**Formate dehydrogenase, nitrate-inducible, cytochrome b556(Fdn) subunit (fdnI), Escherichia coli [P0AEK7]**

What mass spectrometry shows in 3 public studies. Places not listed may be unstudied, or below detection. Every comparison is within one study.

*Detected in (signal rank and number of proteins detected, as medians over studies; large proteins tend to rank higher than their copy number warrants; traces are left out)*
• cultured cells [#1300 of 2500 (1 study)]

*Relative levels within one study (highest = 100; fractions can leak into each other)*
• fractions of cultured cells: membrane vesicles, gradient fraction 4 100, membrane vesicles, gradient fraction 3 82, membrane vesicles, gradient fraction 5 80, membrane vesicles, gradient fraction 6 67, down to membrane vesicles, gradient fraction 8 37

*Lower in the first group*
• 2,2'-dipyridyl (iron chelation) vs no chelator, in tusA deletion — Escherichia coli BW25113 cells grown anaerobically in LB with nitrate — 5.7x (n=3)